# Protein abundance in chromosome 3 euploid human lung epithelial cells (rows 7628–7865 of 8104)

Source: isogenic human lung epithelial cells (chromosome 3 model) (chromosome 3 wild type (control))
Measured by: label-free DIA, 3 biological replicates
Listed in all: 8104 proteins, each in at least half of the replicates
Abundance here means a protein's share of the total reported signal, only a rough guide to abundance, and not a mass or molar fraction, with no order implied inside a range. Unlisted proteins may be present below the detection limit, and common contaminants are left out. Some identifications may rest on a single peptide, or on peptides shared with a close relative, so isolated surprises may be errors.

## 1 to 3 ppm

ABHD4
ACBD7
AFAP1
ALDH3A1
ALG14
AMBRA1
AMMECR1
ANKH
APH1B
APPBP2
AQP3
ARHGAP32
ARHGEF28
ASH1L
ATP9B
ATXN7
B4GAT1
BACH1
BCL3
BRCA2
C1GALT1
C2CD2L
C2CD3
C9orf40
CASTOR1
CCDC138
CCDC32
CCDC71L
CCDC82
CENPE
CENPO
CEP164
CEP57
CEP89
CHRM4
CHST3
CHSY1
CLCN2
CLEC16A
CLOCK
CNST
COP1
CREBZF
CRTC3
CSAD
CSGALNACT2
CYB5R2
DCAF10
DDIT4
DENND3
DNA2
ECHDC3
EFNA5
EFNB2
EME1
FBLN1
FBXL17
FBXL3
FCHSD2
FGFBP1
FGGY
FHOD3
FLI1
FUT1
GARRE1
GDPD1
GDPD3
GIPC2
GJB2
GKAP1
GPANK1
GPR108
GZF1
H2AC4
HACE1
HECA
HROB
ICE1
ID3
IDNK
INAVA
INSR
IRF7
IRX2
JAG1
JMJD4
JRKL
KIF16B
KLHL20
L1CAM
LIX1L
LRP1
LRR1
LRRC8B
LTBR
MAP3K6
MAPKAPK5
MAPT
MBLAC1
MCM8
MDK
MEGF9
MFSD14B
MGAT4B
MGAT5
MINDY1
MMAA
MPP2
MTBP
MTF1
MTF2
MVB12B
MYO5C
MYO9A
NARF
NAT14
NCKAP5L
NCOA4
NDFIP2
NEK4
NEU3
NFAT5
NFATC3
NOS1AP
NSD1
NUDT7
NUS1
PAG1
PAOX
PCSK9
PEX10
PGAP2
PHETA1
PHF12
PLAU
PLEKHF1
PLEKHM1
POLH
POMT1
PPDPF
PPM1D
PRKAA2
PTPRM
RAB24
RAD51B
RBP7
REEP1
RFWD3
RFX3
RGPD5
RIT1
RNF135
RNF168
RNF187
RNF4
SBF2
SCAPER
SENP6
SGO1
SGO2
SIDT2
SIPA1L2
SLC25A14
SLC25A21
SLC27A1
SLC35A3
SLC35G2
SLC39A6
SLC41A3
SLX4IP
SNAPC1
SNRNP48
SORL1
SOX7
SS18L2
STOML1
STRADA
STX2
TAF1B
TBC1D31
TBC1D8
TECPR1
TFEB
TGFBR2
TINAGL1
TMCO4
TMEM127
TMEM138
TMEM260
TMEM62
TMEM94
TNKS
TNRC18
TRAPPC6A
TRIM36
TRMT10A
TSPYL2
TTC21B
TTC9
UBE3B
UBXN2B
UGT1A6
ULK1
UNC5B
USP31
USP54
WDR83OS
WDTC1
WWC3
ZBTB16
ZBTB38
ZBTB4
ZBTB40
ZBTB41
ZC3H10
ZC3H12A
ZCCHC7
ZFYVE9
ZMAT3
ZMAT5
ZNF101
ZNF12
ZNF121
ZNF131
ZNF264
ZNF317
ZNF324
ZNF335
ZNF444
ZNF503
ZNF507
ZNF563
ZNF646
ZNF689
ZNF691
ZNF692
ZSCAN26
ZSWIM1